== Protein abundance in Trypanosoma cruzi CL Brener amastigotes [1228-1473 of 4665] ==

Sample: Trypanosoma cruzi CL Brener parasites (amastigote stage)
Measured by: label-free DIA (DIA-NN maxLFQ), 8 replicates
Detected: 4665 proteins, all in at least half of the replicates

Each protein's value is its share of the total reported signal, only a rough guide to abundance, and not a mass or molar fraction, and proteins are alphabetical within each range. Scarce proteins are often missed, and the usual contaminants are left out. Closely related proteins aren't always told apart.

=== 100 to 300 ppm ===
{"symbol": "Tc00.1047053447255.4", "protein": "Ubiquitin, putative"}
{"symbol": "Tc00.1047053469785.40", "protein": "RNA-binding protein, putative"}
{"symbol": "Tc00.1047053503919.30", "protein": "RRM domain-containing protein"}
{"symbol": "Tc00.1047053503999.40", "protein": "Centromere protein J C-terminal domain-containing protein"}
{"symbol": "Tc00.1047053504105.120", "protein": "Epsin"}
{"symbol": "Tc00.1047053504147.150", "protein": "ATP-dependent RNA helicase"}
{"symbol": "Tc00.1047053504157.120", "protein": "Signal recognition particle receptor subunit beta"}
{"symbol": "Tc00.1047053506047.20", "protein": "Retrotransposon hot spot (RHS) protein, putative"}
{"symbol": "Tc00.1047053506175.20", "protein": "Transmembrane 9 superfamily member"}
{"symbol": "Tc00.1047053506219.40", "protein": "Short-chain dehydrogenase"}
{"symbol": "Tc00.1047053506247.40", "protein": "Ribosomal protein L1p/L10e family"}
{"symbol": "Tc00.1047053506247.70", "protein": "Nuclear pore complex protein (NUP155), putative"}
{"symbol": "Tc00.1047053506337.210", "protein": "Signal recognition particle receptor like protein, putative"}
{"symbol": "Tc00.1047053506359.60", "protein": "UTP--glucose-1-phosphate uridylyltransferase"}
{"symbol": "Tc00.1047053506401.90", "protein": "Centrin, putative"}
{"symbol": "Tc00.1047053506469.148", "protein": "Uncharacterized protein"}
{"symbol": "Tc00.1047053506559.129", "protein": "non-specific serine/threonine protein kinase"}
{"symbol": "Tc00.1047053506559.420", "protein": "Alpha-1,3/1,6-mannosyltransferase ALG2"}
{"symbol": "Tc00.1047053506709.10", "protein": "Uncharacterized protein"}
{"symbol": "Tc00.1047053506721.30", "protein": "Calpain-like cysteine peptidase, putative"}
{"symbol": "Tc00.1047053506739.170", "protein": "Cytochrome b5 heme-binding domain-containing protein"}
{"symbol": "Tc00.1047053506755.160", "protein": "AAA ATPase, putative"}
{"symbol": "Tc00.1047053507297.20", "protein": "cysteine--tRNA ligase"}
{"symbol": "Tc00.1047053507511.40", "protein": "G5-interacting protein"}
{"symbol": "Tc00.1047053507519.140", "protein": "adenine phosphoribosyltransferase"}
{"symbol": "Tc00.1047053507547.30", "protein": "Mitochondrial processing peptidase alpha subunit, putative"}
{"symbol": "Tc00.1047053507649.20", "protein": "Proteasome activator complex subunit 4 C-terminal domain-containing protein"}
{"symbol": "Tc00.1047053507787.100", "protein": "Glutamate--cysteine ligase"}
{"symbol": "Tc00.1047053507831.110", "protein": "Pumilio/PUF RNA binding protein 2, putative"}
{"symbol": "Tc00.1047053507993.40", "protein": "NTF2 domain-containing protein"}
{"symbol": "Tc00.1047053508173.180", "protein": "NTF2-related export protein"}
{"symbol": "Tc00.1047053508277.220", "protein": "PH domain-containing protein"}
{"symbol": "Tc00.1047053508463.20", "protein": "Pentacotripeptide-repeat region of PRORP domain-containing protein"}
{"symbol": "Tc00.1047053508613.60", "protein": "MATH domain-containing protein"}
{"symbol": "Tc00.1047053508647.40", "protein": "Replication factor C, subunit 1, putative"}
{"symbol": "Tc00.1047053508667.49", "protein": "Small nuclear ribonucleoprotein Sm D2"}
{"symbol": "Tc00.1047053508785.10", "protein": "Metaxin glutathione S-transferase domain-containing protein"}
{"symbol": "Tc00.1047053508799.170", "protein": "methylcrotonoyl-CoA carboxylase"}
{"symbol": "Tc00.1047053508897.20", "protein": "Signal recognition particle subunit SRP72"}
{"symbol": "Tc00.1047053509063.30", "protein": "Chaperonin HSP60, mitochondrial"}
{"symbol": "Tc00.1047053509265.10", "protein": "Retrotransposon hot spot (RHS) protein, putative"}
{"symbol": "Tc00.1047053509429.320", "protein": "Cysteine peptidase, putative"}
{"symbol": "Tc00.1047053509551.140", "protein": "SET domain-containing protein"}
{"symbol": "Tc00.1047053509885.30", "protein": "SPFH domain / Band 7 family protein, putative"}
{"symbol": "Tc00.1047053510155.80", "protein": "Mitochondrial processing peptide beta subunit, putative"}
{"symbol": "Tc00.1047053510173.40", "protein": "RNA-editing substrate-binding complex 6 protein domain-containing protein"}
{"symbol": "Tc00.1047053510243.50", "protein": "Adenylate kinase, putative"}
{"symbol": "Tc00.1047053510285.60", "protein": "2-methoxy-6-polyprenyl-1,4-benzoquinol methylase, mitochondrial"}
{"symbol": "Tc00.1047053510353.10", "protein": "Major vault protein"}
{"symbol": "Tc00.1047053510421.210", "protein": "JAB1/MPN/MOV34 metalloenzyme domain-containing protein"}
{"symbol": "Tc00.1047053510519.80", "protein": "UBL3-like ubiquitin domain-containing protein"}
{"symbol": "Tc00.1047053510535.100", "protein": "Cysteine peptidase C (CPC), putative"}
{"symbol": "Tc00.1047053510577.50", "protein": "Rhomboid-like protein, putative"}
{"symbol": "Tc00.1047053510661.60", "protein": "glycerol kinase"}
{"symbol": "Tc00.1047053510689.30", "protein": "Proteasome subunit beta"}
{"symbol": "Tc00.1047053510737.10", "protein": "6-phosphogluconate dehydrogenase, decarboxylating"}
{"symbol": "Tc00.1047053510877.20", "protein": "Flagellar attachment zone protein 1 conserved domain-containing protein"}
{"symbol": "Tc00.1047053510901.80", "protein": "Uncharacterized protein"}
{"symbol": "Tc00.1047053511025.50", "protein": "Glucosamine-6-phosphate isomerase"}
{"symbol": "Tc00.1047053511245.210", "protein": "Uncharacterized protein"}
{"symbol": "Tc00.1047053511293.50", "protein": "Kinesin, putative"}
{"symbol": "Tc00.1047053511303.150", "protein": "Phosphoribulokinase/uridine kinase domain-containing protein"}
{"symbol": "Tc00.1047053511575.100", "protein": "Protein transport protein SEC23"}
{"symbol": "Tc00.1047053511635.40", "protein": "very-long-chain (3R)-3-hydroxyacyl-CoA dehydratase"}
{"symbol": "Tc00.1047053511725.280", "protein": "SB domain-containing protein"}
{"symbol": "Tc00.1047053511741.50", "protein": "formate--tetrahydrofolate ligase"}
{"symbol": "Tc00.1047053511801.60", "protein": "Mitochondrial DEAD box protein, putative"}
{"symbol": "Tc00.1047053511807.110", "protein": "GMP synthase (glutamine-hydrolyzing)"}
{"symbol": "Tc00.1047053511871.110", "protein": "RRM domain-containing protein"}

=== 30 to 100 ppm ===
{"gene": "Tc00.1047053408799.19", "protein name": "Isopentenyl-diphosphate delta-isomerase, putative"}
{"gene": "Tc00.1047053472777.20", "protein name": "ER membrane protein complex subunit 7 beta-sandwich domain-containing protein"}
{"gene": "Tc00.1047053503463.10", "protein name": "Protein kinase C substrate protein, heavy chain, putative"}
{"gene": "Tc00.1047053503489.24", "protein name": "Tetraspanin"}
{"gene": "Tc00.1047053503509.10", "protein name": "Uncharacterized protein"}
{"gene": "Tc00.1047053503539.20", "protein name": "Intraflagellar transport protein A1"}
{"gene": "Tc00.1047053503637.30", "protein name": "Dipeptidyl-peptidase 8-like serine peptidase, putative"}
{"gene": "Tc00.1047053503809.110", "protein name": "Phosphatidic acid phosphatase protein, putative"}
{"gene": "Tc00.1047053503865.50", "protein name": "Ankyrin, putative"}
{"gene": "Tc00.1047053503903.60", "protein name": "Uncharacterized protein"}
{"gene": "Tc00.1047053503903.70", "protein name": "MORN repeat-containing protein"}
{"gene": "Tc00.1047053503965.39", "protein name": "BAR domain-containing protein"}
{"gene": "Tc00.1047053503981.40", "protein name": "DnaJ chaperone protein, putative"}
{"gene": "Tc00.1047053504057.140", "protein name": "ADP/ATP mitochondrial carrier protein, putative"}
{"gene": "Tc00.1047053504057.145", "protein name": "Cytochrome b5 heme-binding domain-containing protein"}
{"gene": "Tc00.1047053504117.9", "protein name": "Uncharacterized protein"}
{"gene": "Tc00.1047053504137.70", "protein name": "Ubiquitin-like domain-containing protein"}
{"gene": "Tc00.1047053504153.330", "protein name": "Nucleoporin"}
{"gene": "Tc00.1047053504163.80", "protein name": "BILBO1 N-terminal domain-containing protein"}
{"gene": "Tc00.1047053504203.4", "protein name": "Uncharacterized protein"}
{"gene": "Tc00.1047053504427.200", "protein name": "Ribonuclease, putative"}
{"gene": "Tc00.1047053504443.10", "protein name": "Ubiquitin carboxyl-terminal hydrolase"}
{"gene": "Tc00.1047053504769.70", "protein name": "HECT domain-containing protein"}
{"gene": "Tc00.1047053506155.10", "protein name": "Uncharacterized protein"}
{"gene": "Tc00.1047053506155.50", "protein name": "Vacuolar protein sorting-associated protein 28 homolog"}
{"gene": "Tc00.1047053506183.70", "protein name": "Beta galactofuranosyl glycosyltransferase, putative"}
{"gene": "Tc00.1047053506211.150", "protein name": "Polyprenyl synthase, putative"}
{"gene": "Tc00.1047053506211.200", "protein name": "Aminopeptidase, putative"}
{"gene": "Tc00.1047053506227.230", "protein name": "N-acetyltransferase complex ARD1 subunit, putative"}
{"gene": "Tc00.1047053506229.10", "protein name": "Mitogen-activated protein kinase, putative"}
{"gene": "Tc00.1047053506247.30", "protein name": "RNA editing complex protein MP63, putative"}
{"gene": "Tc00.1047053506287.200", "protein name": "DNA ligase, putative"}
{"gene": "Tc00.1047053506289.40", "protein name": "Uncharacterized protein"}
{"gene": "Tc00.1047053506327.30", "protein name": "SCD domain-containing protein"}
{"gene": "Tc00.1047053506357.199", "protein name": "Uncharacterized protein"}
{"gene": "Tc00.1047053506357.90", "protein name": "DNA-directed RNA polymerases II, putative"}
{"gene": "Tc00.1047053506405.50", "protein name": "serine C-palmitoyltransferase"}
{"gene": "Tc00.1047053506479.20", "protein name": "Hikeshi-like C-terminal domain-containing protein"}
{"gene": "Tc00.1047053506489.20", "protein name": "Monoglyceride lipase, putative"}
{"gene": "Tc00.1047053506503.110", "protein name": "Plastid-encoded RNA polymerase subunit alpha"}
{"gene": "Tc00.1047053506513.60", "protein name": "ADP-ribosylation factor, putative"}
{"gene": "Tc00.1047053506531.30", "protein name": "SET domain-containing protein"}
{"gene": "Tc00.1047053506559.270", "protein name": "Sarcalumenin"}
{"gene": "Tc00.1047053506579.20", "protein name": "Trans-sialidase"}
{"gene": "Tc00.1047053506591.69", "protein name": "Uncharacterized protein"}
{"gene": "Tc00.1047053506625.120", "protein name": "Uncharacterized protein"}
{"gene": "Tc00.1047053506691.40", "protein name": "YbaK/aminoacyl-tRNA synthetase-associated domain-containing protein"}
{"gene": "Tc00.1047053506705.50", "protein name": "WW domain-containing protein"}
{"gene": "Tc00.1047053506739.10", "protein name": "MIF4G domain-containing protein"}
{"gene": "Tc00.1047053506739.209", "protein name": "EIPR1-like beta-propeller domain-containing protein"}
{"gene": "Tc00.1047053506777.110", "protein name": "GRIP domain-containing protein"}
{"gene": "Tc00.1047053506779.170", "protein name": "Haloacid dehalogenase hydrolase, putative"}
{"gene": "Tc00.1047053506779.50", "protein name": "Proteasome beta 3 subunit, putative"}
{"gene": "Tc00.1047053506789.340", "protein name": "Uncharacterized protein"}
{"gene": "Tc00.1047053506797.40", "protein name": "Glycosyltransferase 61 catalytic domain-containing protein"}
{"gene": "Tc00.1047053506829.110", "protein name": "Fatty acyl CoA synthetase 2, putative"}
{"gene": "Tc00.1047053506833.60", "protein name": "UV excision repair protein RAD23"}
{"gene": "Tc00.1047053506859.30", "protein name": "Uncharacterized protein"}
{"gene": "Tc00.1047053506867.10", "protein name": "Endonuclease G, putative"}
{"gene": "Tc00.1047053506869.70", "protein name": "Mitochondrial structure specific endonuclease I (SSE-1), putative"}
{"gene": "Tc00.1047053506871.160", "protein name": "RNA guanylyltransferase, putative"}
{"gene": "Tc00.1047053506925.480", "protein name": "Ribokinase"}
{"gene": "Tc00.1047053506945.200", "protein name": "Mago nashi-like protein, putative"}
{"gene": "Tc00.1047053506957.70", "protein name": "Uncharacterized protein"}
{"gene": "Tc00.1047053506989.70", "protein name": "Flagellar radial spoke protein-like, putative"}
{"gene": "Tc00.1047053506999.150", "protein name": "Vesicle-associated membrane protein, putative"}
{"gene": "Tc00.1047053506999.20", "protein name": "Nuclear pore complex protein"}
{"gene": "Tc00.1047053507003.60", "protein name": "ATP-dependent RNA helicase"}
{"gene": "Tc00.1047053507017.20", "protein name": "Leucine-rich repeat protein, putative"}
{"gene": "Tc00.1047053507037.60", "protein name": "Uncharacterized protein"}
{"gene": "Tc00.1047053507257.50", "protein name": "Flagellar attachment zone protein 1 conserved domain-containing protein"}
{"gene": "Tc00.1047053507389.70", "protein name": "Peptidase, putative"}
{"gene": "Tc00.1047053507507.20", "protein name": "ADP-ribosylation factor GTPase activating protein 1, putative"}
{"gene": "Tc00.1047053507527.10", "protein name": "tRNA (adenine(58)-N(1))-methyltransferase"}
{"gene": "Tc00.1047053507615.100", "protein name": "Uncharacterized protein"}
{"gene": "Tc00.1047053507641.160", "protein name": "Major vault protein"}
{"gene": "Tc00.1047053507775.10", "protein name": "C3H1-type domain-containing protein"}
{"gene": "Tc00.1047053507787.140", "protein name": "C3H1-type domain-containing protein"}
{"gene": "Tc00.1047053507891.47", "protein name": "Flagellar calcium-binding protein, putative"}
{"gene": "Tc00.1047053507897.30", "protein name": "non-specific serine/threonine protein kinase"}
{"gene": "Tc00.1047053507951.270", "protein name": "Letm1 RBD domain-containing protein"}
{"gene": "Tc00.1047053507963.44", "protein name": "DUF6787 domain-containing protein"}
{"gene": "Tc00.1047053508067.10", "protein name": "Uncharacterized protein"}
{"gene": "Tc00.1047053508141.40", "protein name": "ATP-dependent RNA helicase, putative"}
{"gene": "Tc00.1047053508175.90", "protein name": "Uncharacterized protein"}
{"gene": "Tc00.1047053508177.10", "protein name": "Cilia- and flagella-associated protein 52"}
{"gene": "Tc00.1047053508205.20", "protein name": "RNA helicase"}
{"gene": "Tc00.1047053508241.130", "protein name": "RNA-editing substrate-binding complex 6 protein domain-containing protein"}
{"gene": "Tc00.1047053508277.40", "protein name": "Divalent cation transporter"}
{"gene": "Tc00.1047053508405.90", "protein name": "Soluble N-ethylmaleimide sensitive factor (NSF) attachment protein, putative"}
{"gene": "Tc00.1047053508409.210", "protein name": "Hsc70-interacting protein, putative"}
{"gene": "Tc00.1047053508461.370", "protein name": "Uncharacterized protein"}
{"gene": "Tc00.1047053508479.360", "protein name": "KIF-binding protein"}
{"gene": "Tc00.1047053508515.20", "protein name": "Protein translation factor SUI1 homolog, putative"}
{"gene": "Tc00.1047053508525.10", "protein name": "Uncharacterized protein"}
{"gene": "Tc00.1047053508713.20", "protein name": "Uncharacterized protein"}
{"gene": "Tc00.1047053508737.30", "protein name": "Kinetoplast polyadenylation/uridylation factor 1"}
{"gene": "Tc00.1047053508777.180", "protein name": "Prefoldin subunit 2, putative"}
{"gene": "Tc00.1047053508813.80", "protein name": "EF-hand domain-containing protein"}
{"gene": "Tc00.1047053508831.150", "protein name": "Nucleoporin"}
{"gene": "Tc00.1047053508865.10", "protein name": "Glutathione synthetase"}
{"gene": "Tc00.1047053508879.60", "protein name": "Nicalin"}
{"gene": "Tc00.1047053508909.210", "protein name": "Uncharacterized protein"}
{"gene": "Tc00.1047053508919.20", "protein name": "ER membrane protein complex subunit 2"}
{"gene": "Tc00.1047053508995.20", "protein name": "Tubulin/FtsZ family"}
{"gene": "Tc00.1047053509003.30", "protein name": "Calpain-like cysteine peptidase, putative"}
{"gene": "Tc00.1047053509011.50", "protein name": "TerD domain-containing protein"}
{"gene": "Tc00.1047053509037.30", "protein name": "Ribosome recycling factor domain-containing protein"}
{"gene": "Tc00.1047053509069.30", "protein name": "Tubulin-specific chaperone A"}
{"gene": "Tc00.1047053509073.50", "protein name": "SNAP protein"}
{"gene": "Tc00.1047053509253.30", "protein name": "EXPERA domain-containing protein"}
{"gene": "Tc00.1047053509289.30", "protein name": "Uncharacterized protein"}
{"gene": "Tc00.1047053509429.100", "protein name": "PITH domain-containing protein"}
{"gene": "Tc00.1047053509553.60", "protein name": "Mitogen-activated protein kinase"}
{"gene": "Tc00.1047053509569.44", "protein name": "Archaic translocase of outer membrane 12 kDa subunit"}
{"gene": "Tc00.1047053509611.120", "protein name": "Uncharacterized protein"}
{"gene": "Tc00.1047053509611.160", "protein name": "Proteasome regulatory non-ATPase subunit, putative"}
{"gene": "Tc00.1047053509647.170", "protein name": "Uncharacterized protein"}
{"gene": "Tc00.1047053509683.80", "protein name": "Adenylosuccinate synthetase 1"}
{"gene": "Tc00.1047053509695.90", "protein name": "IFT80/172/WDR35 TPR domain-containing protein"}
{"gene": "Tc00.1047053509733.140", "protein name": "Uncharacterized protein"}
{"gene": "Tc00.1047053509809.39", "protein name": "P-type H+-ATPase, putative"}
{"gene": "Tc00.1047053509831.20", "protein name": "Vesicle-fusing ATPase"}
{"gene": "Tc00.1047053509857.60", "protein name": "Uncharacterized protein"}
{"gene": "Tc00.1047053509859.10", "protein name": "BAR domain-containing protein"}
{"gene": "Tc00.1047053509859.40", "protein name": "Cytosolic leucyl aminopeptidase, putative"}
{"gene": "Tc00.1047053509911.74", "protein name": "Uncharacterized protein"}
{"gene": "Tc00.1047053509967.60", "protein name": "Uncharacterized protein"}
{"gene": "Tc00.1047053510057.30", "protein name": "Uncharacterized protein"}
{"gene": "Tc00.1047053510101.350", "protein name": "Uncharacterized protein"}
{"gene": "Tc00.1047053510105.250", "protein name": "Membrane-bound acid phosphatase 2, putative"}
{"gene": "Tc00.1047053510129.30", "protein name": "Surface glycoprotein, putative"}
{"gene": "Tc00.1047053510187.140", "protein name": "Uncharacterized protein"}
{"gene": "Tc00.1047053510257.30", "protein name": "Ribulose-phosphate 3-epimerase"}
{"gene": "Tc00.1047053510265.10", "protein name": "Quinone oxidoreductase, putative"}
{"gene": "Tc00.1047053510311.140", "protein name": "Arginine N-methyltransferase, putative"}
{"gene": "Tc00.1047053510311.90", "protein name": "Quinone oxidoreductase, putative"}
{"gene": "Tc00.1047053510329.130", "protein name": "UDP-glucose:glycoprotein glucosyltransferase"}
{"gene": "Tc00.1047053510337.30", "protein name": "Adenylosuccinate lyase"}
{"gene": "Tc00.1047053510351.70", "protein name": "G domain-containing protein"}
{"gene": "Tc00.1047053510355.200", "protein name": "Transmembrane protein"}
{"gene": "Tc00.1047053510421.140", "protein name": "STim1"}
{"gene": "Tc00.1047053510431.160", "protein name": "Nucleolar GTP-binding protein 1"}
{"gene": "Tc00.1047053510519.10", "protein name": "Uncharacterized protein"}
{"gene": "Tc00.1047053510593.49", "protein name": "Kinetoplast DNA-associated protein, putative"}
{"gene": "Tc00.1047053510659.240", "protein name": "lactoylglutathione lyase"}
{"gene": "Tc00.1047053510665.30", "protein name": "Replication factor A protein 3"}
{"gene": "Tc00.1047053510687.100", "protein name": "Unc104-like kinesin, putative"}
{"gene": "Tc00.1047053510687.149", "protein name": "Coatomer alpha subunit, putative"}
{"gene": "Tc00.1047053510889.340", "protein name": "DUF866 domain-containing protein"}
{"gene": "Tc00.1047053510949.20", "protein name": "Thioredoxin, putative"}
{"gene": "Tc00.1047053510955.40", "protein name": "Sperm-associated antigen 6"}
{"gene": "Tc00.1047053511003.60", "protein name": "Thiolase protein-like protein"}
{"gene": "Tc00.1047053511051.30", "protein name": "Nucleobase transporter, putative"}
{"gene": "Tc00.1047053511111.20", "protein name": "Uncharacterized protein"}
{"gene": "Tc00.1047053511115.30", "protein name": "Uncharacterized protein"}
{"gene": "Tc00.1047053511167.100", "protein name": "Optic atrophy 3 protein (OPA3)"}
{"gene": "Tc00.1047053511239.70", "protein name": "PX domain-containing protein"}
{"gene": "Tc00.1047053511249.80", "protein name": "Thioredoxin-like fold domain-containing protein"}
{"gene": "Tc00.1047053511277.600", "protein name": "Amine oxidase domain-containing protein"}
{"gene": "Tc00.1047053511281.60", "protein name": "Pyruvate kinase"}
{"gene": "Tc00.1047053511353.50", "protein name": "Uncharacterized protein"}
{"gene": "Tc00.1047053511367.170", "protein name": "Vacuolar protein sorting-associated protein 35"}
{"gene": "Tc00.1047053511391.140", "protein name": "AP-2 complex subunit alpha"}
{"gene": "Tc00.1047053511393.30", "protein name": "Formin C"}
{"gene": "Tc00.1047053511529.180", "protein name": "Guanine nucleotide-binding protein subunit beta-like protein"}
{"gene": "Tc00.1047053511585.70", "protein name": "Heat shock protein 70 (HSP70), putative"}
{"gene": "Tc00.1047053511589.10", "protein name": "ATP synthase, putative"}
{"gene": "Tc00.1047053511625.50", "protein name": "Obg-like ATPase 1"}
{"gene": "Tc00.1047053511661.60", "protein name": "Uncharacterized protein"}
{"gene": "Tc00.1047053511755.119", "protein name": "NAA35-like TPR repeats domain-containing protein"}
{"gene": "Tc00.1047053511759.30", "protein name": "UDP-GlcNAc:polypeptide N-acetylglucosaminyltransferase"}
{"gene": "Tc00.1047053511817.270", "protein name": "Uncharacterized protein"}
{"gene": "Tc00.1047053511847.50", "protein name": "SURF1-like protein"}
{"gene": "Tc00.1047053511855.20", "protein name": "Ubiquitin-like protein, putative"}
{"gene": "Tc00.1047053511899.40", "protein name": "2-amino-3-ketobutyrate coenzyme A ligase, mitochondrial"}
{"gene": "Tc00.1047053511911.130", "protein name": "phosphoglucomutase (alpha-D-glucose-1,6-bisphosphate-dependent)"}